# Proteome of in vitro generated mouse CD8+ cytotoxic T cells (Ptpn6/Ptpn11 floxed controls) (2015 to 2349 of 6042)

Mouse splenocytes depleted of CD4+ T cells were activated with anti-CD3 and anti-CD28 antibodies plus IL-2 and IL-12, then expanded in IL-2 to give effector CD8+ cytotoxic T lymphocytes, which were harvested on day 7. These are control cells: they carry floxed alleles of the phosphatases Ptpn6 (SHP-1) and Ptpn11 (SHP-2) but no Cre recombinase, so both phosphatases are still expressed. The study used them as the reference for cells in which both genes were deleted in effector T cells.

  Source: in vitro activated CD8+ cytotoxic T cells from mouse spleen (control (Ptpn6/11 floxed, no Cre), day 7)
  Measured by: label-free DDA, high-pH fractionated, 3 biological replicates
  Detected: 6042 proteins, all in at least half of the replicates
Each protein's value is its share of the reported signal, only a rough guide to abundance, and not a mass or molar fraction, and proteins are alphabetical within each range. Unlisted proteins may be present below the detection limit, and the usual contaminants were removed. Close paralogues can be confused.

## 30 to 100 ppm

| Gene | Description |
| --- | --- |
| Aarsd1 | Alanyl-tRNA editing protein Aarsd1 |
| Abcb7 | Iron-sulfur clusters transporter ABCB7, mitochondrial |
| Acbd3 | Golgi resident protein GCP60 |
| Adam8 | Disintegrin and metalloproteinase domain-containing protein 8 |
| Add1 | Alpha-adducin |
| Add3 | Gamma-adducin |
| Agap2 | Arf-GAP with GTPase, ANK repeat and PH domain-containing protein 2 |
| Agpat3 | 1-acyl-sn-glycerol-3-phosphate acyltransferase gamma |
| Akr1b10 | aldose reductase |
| Akt2 | RAC-beta serine/threonine-protein kinase |
| Aldh16a1 | Aldehyde dehydrogenase family 16 member A1 |
| Aldoc | Fructose-bisphosphate aldolase C |
| Alg5 | Dolichyl-phosphate beta-glucosyltransferase |
| Anapc1 | Anaphase-promoting complex subunit 1 |
| Ap1g2 | AP-1 complex subunit gamma-like 2 |
| Ap1s1 | AP-1 complex subunit sigma-1A |
| Ap2s1 | AP-2 complex subunit sigma |
| Ap3m1 | AP-3 complex subunit mu-1 |
| Apip | Methylthioribulose-1-phosphate dehydratase |
| Apobr | Apolipoprotein B receptor |
| Araf | Serine/threonine-protein kinase A-Raf |
| Arhgap17 | Rho GTPase-activating protein 17 |
| Arhgap9 | Rho GTPase activating protein 9 |
| Arl6ip1 | ADP-ribosylation factor-like protein 6-interacting protein 1 |
| Arl8a | ADP-ribosylation factor-like protein 8A |
| Armc6 | Armadillo repeat-containing protein 6 |
| Atad2 | ATPase family AAA domain-containing protein 2 |
| Atp5mj | ATP synthase F(0) complex subunit j, mitochondrial |
| Atp6v0d1 | V-type proton ATPase subunit d 1 |
| Atp6v1g1 | V-type proton ATPase subunit G 1 |
| Atp6v1h | V-type proton ATPase subunit H |
| Bag5 | BAG family molecular chaperone regulator 5 |
| Bccip | BRCA2 and CDKN1A-interacting protein |
| Bpnt1 | 3'(2'),5'-bisphosphate nucleotidase 1 |
| Brd2 | Bromodomain-containing protein 2 |
| Btaf1 | B-TFIID TATA-box binding protein associated factor 1 |
| Camk2g | Calcium/calmodulin-dependent protein kinase type II subunit gamma |
| Ccdc86 | Coiled-coil domain-containing protein 86 |
| Cd3d | T-cell surface glycoprotein CD3 delta chain |
| Cdc23 | Cell division cycle protein 23 homolog |
| Cdk4 | Cyclin-dependent kinase 4 |
| Cdkn2aip | CDKN2A-interacting protein |
| Cenpv | Centromere protein V |
| Cep55 | Centrosomal protein of 55 kDa |
| Cep85 | Centrosomal protein of 85 kDa |
| Cers2 | Ceramide synthase 2 |
| Chaf1a | Chromatin assembly factor 1 subunit A |
| Chaf1b | Chromatin assembly factor 1 subunit B |
| Chchd2 | Coiled-coil-helix-coiled-coil-helix domain-containing protein 2 |
| Chd1 | Chromodomain-helicase-DNA-binding protein 1 |
| Chmp5 | Charged multivesicular body protein 5 |
| Cisd2 | CDGSH iron-sulfur domain-containing protein 2 |
| Clpp | ATP-dependent Clp protease proteolytic subunit, mitochondrial |
| Cnot10 | CCR4-NOT transcription complex subunit 10 |
| Coa3 | Cytochrome c oxidase assembly factor 3 homolog, mitochondrial |
| Cops6 | COP9 signalosome complex subunit 6 |
| Cops7a | COP9 signalosome complex subunit 7a |
| Cops8 | COP9 signalosome complex subunit 8 |
| Cox17 | Cytochrome c oxidase copper chaperone |
| Cpox | Oxygen-dependent coproporphyrinogen-III oxidase, mitochondrial |
| Crybg1 | Crystallin beta-gamma domain containing 1 |
| Csnk2a2 | Casein kinase II subunit alpha' |
| Csrp1 | Cysteine and glycine-rich protein 1 |
| Ctr9 | RNA polymerase-associated protein CTR9 homolog |
| Ctsa | Lysosomal protective protein |
| Ctsw | Cathepsin W |
| Ctsz | Cathepsin Z |
| Dcaf1 | DDB1- and CUL4-associated factor 1 |
| Dcaf13 | DDB1- and CUL4-associated factor 13 |
| Dctn4 | Dynactin subunit 4 |
| Ddx52 | Probable ATP-dependent RNA helicase DDX52 |
| Dhx16 | Pre-mRNA-splicing factor ATP-dependent RNA helicase DHX16 |
| Dhx30 | ATP-dependent RNA helicase DHX30 |
| Dido1 | Death-inducer obliterator 1 |
| Dlgap5 | Disks large-associated protein 5 |
| Dpp4 | Dipeptidyl peptidase 4 |
| Dtymk | Thymidylate kinase |
| Dync1i2 | Cytoplasmic dynein 1 intermediate chain 2 |
| Echs1 | Enoyl-CoA hydratase, mitochondrial |
| Eif2b3 | Translation initiation factor eIF2B subunit gamma |
| Eif2d | Eukaryotic translation initiation factor 2D |
| Elp3 | Elongator complex protein 3 |
| Emc8 | ER membrane protein complex subunit 8 |
| Endod1 | Endonuclease domain-containing 1 protein |
| Eomes | Eomesodermin homolog |
| Epb41l2 | Band 4.1-like protein 2 |
| Ercc6l | DNA excision repair protein ERCC-6-like |
| Eri1 | 3'-5' exoribonuclease 1 |
| Erlec1 | Endoplasmic reticulum lectin 1 |
| Ermp1 | Endoplasmic reticulum metallopeptidase 1 |
| Exosc2 | Exosome complex component RRP4 |
| Exosc4 | Exosome complex component RRP41 |
| Ezh2 | Histone-lysine N-methyltransferase EZH2 |
| Fam136a | Protein FAM136A |
| Fdxr | NADPH:adrenodoxin oxidoreductase, mitochondrial |
| Fhl3 | Four and a half LIM domains protein 3 |
| Fhod1 | FH1/FH2 domain-containing protein 1 |
| Foxk1 | Forkhead box protein K1 |
| Gabarapl2 | Gamma-aminobutyric acid receptor-associated protein-like 2 |
| Galns | N-acetylgalactosamine-6-sulfatase |
| Galnt1 | Polypeptide N-acetylgalactosaminyltransferase 1 |
| Gclm | Glutamate--cysteine ligase regulatory subunit |
| Get4 | Golgi to ER traffic protein 4 homolog |
| Gk | Glycerol kinase |
| Gltp | Glycolipid transfer protein |
| Gne | Bifunctional UDP-N-acetylglucosamine 2-epimerase/N-acetylmannosamine kinase |
| Golga5 | Golgin subfamily A member 5 |
| Gtf2b | Transcription initiation factor IIB |
| Gtf2e2 | General transcription factor IIE subunit 2 |
| Gyg1 | Glycogenin-1 |
| Hacd3 | Very-long-chain (3R)-3-hydroxyacyl-CoA dehydratase 3 |
| Hbs1l | HBS1-like protein |
| Hdac2 | Histone deacetylase 2 |
| Hdgfl2 | Hepatoma-derived growth factor-related protein 2 |
| Heatr5b | HEAT repeat-containing protein 5B |
| Helb | DNA helicase B |
| Hemgn | Hemogen |
| Hibch | 3-hydroxyisobutyryl-CoA hydrolase, mitochondrial |
| Hirip3 | HIRA-interacting protein 3 |
| Hmbs | Porphobilinogen deaminase |
| Hmgb3 | High mobility group protein B3 |
| Hmgn5 | High mobility group nucleosome-binding domain-containing protein 5 |
| Hnrnph2 | Heterogeneous nuclear ribonucleoprotein H2 |
| Idh2 | Isocitrate dehydrogenase [NADP], mitochondrial |
| Il2rb | Interleukin-2 receptor subunit beta |
| Il2rg | Cytokine receptor common subunit gamma |
| Imp4 | U3 small nucleolar ribonucleoprotein protein IMP4 |
| Incenp | Inner centromere protein |
| Inpp4b | Type II inositol 3,4-bisphosphate 4-phosphatase |
| Ints3 | Integrator complex subunit 3 |
| Ivns1abp | Influenza virus NS1A-binding protein homolog |
| Iws1 | Protein IWS1 homolog |
| Kdm2a | Lysine-specific demethylase 2A |
| Keap1 | Kelch-like ECH-associated protein 1 |
| Kif20a | Kinesin-like protein KIF20A |
| Kif22 | Kinesin-like protein KIF22 |
| Kif23 | Kinesin-like protein KIF23 |
| Klc1 | Kinesin light chain 1 |
| Kpna6 | Importin subunit alpha-7 |
| Kri1 | Protein KRI1 homolog |
| Lamp1 | Lysosome-associated membrane glycoprotein 1 |
| Larp4b | La-related protein 4B |
| Ldlr | Low-density lipoprotein receptor |
| Lrpap1 | Alpha-2-macroglobulin receptor-associated protein |
| Mak16 | Protein MAK16 homolog |
| Man2b2 | Epididymis-specific alpha-mannosidase |
| Map2k3 | Dual specificity mitogen-activated protein kinase kinase 3 |
| Mgat1 | Alpha-1,3-mannosyl-glycoprotein 2-beta-N-acetylglucosaminyltransferase |
| Mia3 | Transport and Golgi organization protein 1 homolog |
| Mix23 | Protein MIX23 |
| Mlkl | Mixed lineage kinase domain-like protein |
| Mndal | Myeloid cell nuclear differentiation antigen-like protein |
| Mob3a | MOB kinase activator 3A |
| Morf4l1 | Mortality factor 4-like protein 1 |
| Mrpl37 | Large ribosomal subunit protein mL37 |
| Mrpl9 | Large ribosomal subunit protein bL9m |
| Mrps22 | Small ribosomal subunit protein mS22 |
| Mrps5 | Small ribosomal subunit protein uS5m |
| Mrps9 | Small ribosomal subunit protein uS9m |
| Mycbp | c-Myc-binding protein |
| Nae1 | NEDD8-activating enzyme E1 regulatory subunit |
| Ncapg2 | Condensin-2 complex subunit G2 |
| Ncbp3 | Nuclear cap-binding protein subunit 3 |
| Ncoa5 | Nuclear receptor coactivator 5 |
| Ncstn | Nicastrin |
| Ndc1 | Nucleoporin NDC1 |
| Ndufb7 | NADH dehydrogenase [ubiquinone] 1 beta subcomplex subunit 7 |
| Ndufb9 | NADH dehydrogenase [ubiquinone] 1 beta subcomplex subunit 9 |
| Ndufs4 | NADH dehydrogenase [ubiquinone] iron-sulfur protein 4, mitochondrial |
| Ndufs8 | NADH dehydrogenase [ubiquinone] iron-sulfur protein 8, mitochondrial |
| Nedd8 | Ubiquitin-like protein NEDD8 |
| Nek7 | Serine/threonine-protein kinase Nek7 |
| Nelfb | Negative elongation factor B |
| Nmd3 | 60S ribosomal export protein NMD3 |
| Noc4l | Nucleolar complex protein 4 homolog |
| Nol10 | Nucleolar protein 10 |
| Nol7 | U3 small nucleolar RNA-associated protein NOL7 |
| Nop10 | H/ACA ribonucleoprotein complex subunit 3 |
| Nop53 | Ribosome biogenesis protein NOP53 |
| Nop9 | Nucleolar protein 9 |
| Nosip | Nitric oxide synthase-interacting protein |
| Nrbp1 | Nuclear receptor-binding protein |
| Nsa2 | Ribosome biogenesis protein NSA2 homolog |
| Nsd2 | Histone-lysine N-methyltransferase NSD2 |
| Ntan1 | Protein N-terminal asparagine amidohydrolase |
| Nup35 | Nucleoporin NUP35 |
| Osbp | Oxysterol-binding protein 1 |
| Osbpl3 | Oxysterol-binding protein-related protein 3 |
| Ostc | Oligosaccharyltransferase complex subunit OSTC |
| Otud4 | OTU domain-containing protein 4 |
| Otud6b | Deubiquitinase OTUD6B |
| Paf1 | RNA polymerase II-associated factor 1 homolog |
| Pak1ip1 | p21-activated protein kinase-interacting protein 1 |
| Pam16 | Mitochondrial import inner membrane translocase subunit TIM16 |
| Parvg | Gamma-parvin |
| Pclaf | PCNA-associated factor |
| Pde12 | 2',5'-phosphodiesterase 12 |
| Pdk3 | [Pyruvate dehydrogenase (acetyl-transferring)] kinase isozyme 3, mitochondrial |
| Pdlim2 | PDZ and LIM domain protein 2 |
| Pdpk1 | 3-phosphoinositide-dependent protein kinase 1 |
| Per1 | Period circadian protein homolog 1 |
| Pex14 | Peroxisomal membrane protein PEX14 |
| Pgam5 | Serine/threonine-protein phosphatase PGAM5, mitochondrial |
| Pgm3 | Phosphoacetylglucosamine mutase |
| Pgrmc1 | Membrane-associated progesterone receptor component 1 |
| Pgrmc2 | Membrane-associated progesterone receptor component 2 |
| Pi4ka | Phosphatidylinositol 4-kinase alpha |
| Pip4k2b | Phosphatidylinositol 5-phosphate 4-kinase type-2 beta |
| Plin3 | Perilipin-3 |
| Plk1 | Serine/threonine-protein kinase PLK1 |
| Plpbp | Pyridoxal phosphate homeostasis protein |
| Pold3 | DNA polymerase delta subunit 3 |
| Pole | DNA polymerase epsilon catalytic subunit A |
| Polr1e | DNA-directed RNA polymerase I subunit RPA49 |
| Polr1g | DNA-directed RNA polymerase I subunit RPA34 |
| Ppig | Peptidyl-prolyl cis-trans isomerase G |
| Ppil3 | Peptidyl-prolyl cis-trans isomerase-like 3 |
| Ppp1cb | Serine/threonine-protein phosphatase PP1-beta catalytic subunit |
| Ppp1r10 | Serine/threonine-protein phosphatase 1 regulatory subunit 10 |
| Ppp1r2 | Protein phosphatase inhibitor 2 |
| Ppwd1 | Peptidylprolyl isomerase domain and WD repeat-containing protein 1 |
| Pqbp1 | Polyglutamine-binding protein 1 |
| Prim1 | DNA primase small subunit |
| Prkar2a | cAMP-dependent protein kinase type II-alpha regulatory subunit |
| Prkd2 | Serine/threonine-protein kinase D2 |
| Psap | Prosaposin |
| Psd4 | PH and SEC7 domain-containing protein 4 |
| Psmg2 | Proteasome assembly chaperone 2 |
| Ptcd3 | Small ribosomal subunit protein mS39 |
| Ptpn11 | Tyrosine-protein phosphatase non-receptor type 11 |
| Ptpn7 | Tyrosine-protein phosphatase non-receptor type 7 |
| Ptrh2 | Peptidyl-tRNA hydrolase 2, mitochondrial |
| Pum2 | Pumilio homolog 2 |
| Pwp1 | Periodic tryptophan protein 1 homolog |
| Q9D937 | Uncharacterized protein C11orf98 homolog |
| Qrich1 | Transcriptional regulator QRICH1 |
| Rab3gap1 | Rab3 GTPase-activating protein catalytic subunit |
| Rab5a | Ras-related protein Rab-5A |
| Rabep2 | Rab GTPase-binding effector protein 2 |
| Rad23a | UV excision repair protein RAD23 homolog A |
| Ranbp9 | Ran-binding protein 9 |
| Rassf2 | Ras association domain-containing protein 2 |
| Rbbp5 | Retinoblastoma-binding protein 5 |
| Rbm12 | RNA-binding protein 12 |
| Rbm15 | RNA-binding protein 15 |
| Rbm6 | RNA binding motif protein 6 |
| Rexo4 | RNA exonuclease 4 |
| Riok1 | Serine/threonine-protein kinase RIO1 |
| Rnaseh2a | Ribonuclease H2 subunit A |
| Rnf20 | E3 ubiquitin-protein ligase BRE1A |
| Rpl37 | Large ribosomal subunit protein eL37 |
| Rragc | Ras-related GTP-binding protein C |
| Rrp7a | Ribosomal RNA-processing protein 7 homolog A |
| RtcA | RNA 3'-terminal phosphate cyclase |
| Rtf1 | RNA polymerase-associated protein RTF1 homolog |
| Sdad1 | Protein SDA1 homolog |
| Sdcbp | Syntenin-1 |
| Sec24d | SEC24 homolog D, COPII coat complex component |
| Selenof | Selenoprotein F |
| Selenoh | Selenoprotein H |
| Selenos | Selenoprotein S |
| Sf3b5 | Splicing factor 3B subunit 5 |
| Sh2d1a | SH2 domain-containing protein 1A |
| Sh2d2a | SH2 domain-containing protein 2A |
| Shq1 | Protein SHQ1 homolog |
| Skic3 | Superkiller complex protein 3 |
| Slc2a1 | Solute carrier family 2, facilitated glucose transporter member 1 |
| Slc38a2 | Sodium-coupled neutral amino acid symporter 2 |
| Slx9 | Ribosome biogenesis protein SLX9 homolog |
| Smad2 | Mothers against decapentaplegic homolog 2 |
| Smap | Small acidic protein |
| Sms | Spermine synthase |
| Snx12 | Sorting nexin-12 |
| Sptlc2 | Serine palmitoyltransferase 2 |
| Srp9 | Signal recognition particle 9 kDa protein |
| Srsf4 | Serine/arginine-rich splicing factor 4 |
| Srsf9 | Serine/arginine-rich splicing factor 9 |
| Ssu72 | RNA polymerase II subunit A C-terminal domain phosphatase SSU72 |
| Stat6 | Signal transducer and transcription activator 6 |
| Strn | Striatin |
| Surf6 | Surfeit locus protein 6 |
| Tbl2 | Transducin beta-like protein 2 |
| Tex10 | Testis-expressed protein 10 |
| Tfg | TFG protein |
| Tgm2 | Protein-glutamine gamma-glutamyltransferase 2 |
| Thoc6 | THO complex subunit 6 homolog |
| Tk1 | Thymidine kinase, cytosolic |
| Tm9sf4 | Transmembrane 9 superfamily member 4 |
| Tmem9b | Transmembrane protein 9B |
| Tmx1 | Thioredoxin-related transmembrane protein 1 |
| Tmx3 | Protein disulfide-isomerase TMX3 |
| Tnfrsf8 | Tumor necrosis factor receptor superfamily member 8 |
| Topbp1 | DNA topoisomerase 2-binding protein 1 |
| Trappc3 | Trafficking protein particle complex subunit 3 |
| Trip11 | Thyroid hormone receptor interactor 11 |
| Trmt1l | tRNA (guanine(27)-N(2))-dimethyltransferase |
| Trrap | Transformation/transcription domain-associated protein |
| Tsg101 | Tumor susceptibility gene 101 protein |
| Ttc1 | Tetratricopeptide repeat protein 1 |
| Tubg1 | Tubulin gamma-1 chain |
| Txndc9 | Thioredoxin domain-containing protein 9 |
| Ufc1 | Ubiquitin-fold modifier-conjugating enzyme 1 |
| Ufl1 | E3 UFM1-protein ligase 1 |
| Ugp2 | UTP--glucose-1-phosphate uridylyltransferase |
| Urod | Uroporphyrinogen decarboxylase |
| Usp24 | Ubiquitin carboxyl-terminal hydrolase 24 |
| Vac14 | Protein VAC14 homolog |
| Vapb | Vesicle-associated membrane protein-associated protein B |
| Vcl | Vinculin |
| Vwa5a | von Willebrand factor A domain-containing protein 5A |
| Wdr18 | WD repeat-containing protein 18 |
| Wdr33 | pre-mRNA 3' end processing protein WDR33 |
| Wdr44 | WD repeat-containing protein 44 |
| Xpo4 | Exportin-4 |
| Xrcc5 | X-ray repair cross-complementing protein 5 |
| Zc3h14 | Zinc finger CCCH domain-containing protein 14 |
| Zc3h4 | Zinc finger CCCH domain-containing protein 4 |
| Zcchc8 | Zinc finger CCHC domain-containing protein 8 |
| Znfx1 | NFX1-type zinc finger-containing protein 1 |
| Zng1 | Zinc-regulated GTPase metalloprotein activator 1 |

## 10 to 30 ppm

| Gene name | Protein name |
| --- | --- |
| Akna | Microtubule organization protein AKNA |
| Arhgap18 | Rho GTPase-activating protein 18 |
| Dr1 | Protein Dr1 |
| Edc3 | Enhancer of mRNA-decapping protein 3 |
| Entpd1 | Ectonucleoside triphosphate diphosphohydrolase 1 |
| Fam98a | Protein FAM98A |
| Glrx5 | Glutaredoxin-related protein 5, mitochondrial |
| Ilkap | Integrin-linked kinase-associated serine/threonine phosphatase 2C |
| Mrpl13 | Large ribosomal subunit protein uL13m |
| Pcyt2 | Ethanolamine-phosphate cytidylyltransferase |
| Pik3r1 | Phosphatidylinositol 3-kinase regulatory subunit alpha |
| Slamf7 | SLAM family member 7 |
| Tmco1 | Calcium load-activated calcium channel |
| Ttc27 | Tetratricopeptide repeat protein 27 |
| Ube2s | Ubiquitin-conjugating enzyme E2 S |